Title: Drosophila melanogaster Pka-C1, cAMP-dependent protein kinase catalytic subunit 1

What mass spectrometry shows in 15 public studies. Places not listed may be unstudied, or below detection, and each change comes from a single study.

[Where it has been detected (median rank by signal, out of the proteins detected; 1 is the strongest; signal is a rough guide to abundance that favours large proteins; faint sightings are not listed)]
  head	#250 of 4600 (4 studies, 150 to 420)
  prepupa	#550 of 6900 (1 study)
  female reproductive tract	#540 of 1700 (1 study)
  larva	#1000 of 5100 (2 studies, 290 to 1800)
  whole body	#1000 of 3100 (3 studies, 360 to 1300)
  preblastoderm embryo extract	#910 of 2500 (1 study)
  flight muscle	#1100 of 2200 (1 study)
  male accessory gland	#880 of 1500 (1 study)
  S2R+ cells	#1500 of 4200 (1 study)
  midgut	#1400 of 2400 (1 study)
  testis	#3900 of 5700 (1 study)

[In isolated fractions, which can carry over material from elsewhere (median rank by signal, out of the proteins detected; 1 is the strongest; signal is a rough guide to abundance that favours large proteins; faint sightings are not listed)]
  brain, mitochondria	#190 of 2000 (1 study)